== PG 35:0 ==

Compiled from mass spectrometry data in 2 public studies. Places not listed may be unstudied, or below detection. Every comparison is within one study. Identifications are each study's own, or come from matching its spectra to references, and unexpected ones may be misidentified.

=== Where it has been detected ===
  blood serum (Homo sapiens): 1 study

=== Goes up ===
  left supraspinatus muscle of rats; 10 days after rotator cuff tear vs before tear: 1.7x (n=5)
  left supraspinatus muscle of rats; 60 days after rotator cuff tear vs before tear: 2.2x (n=5)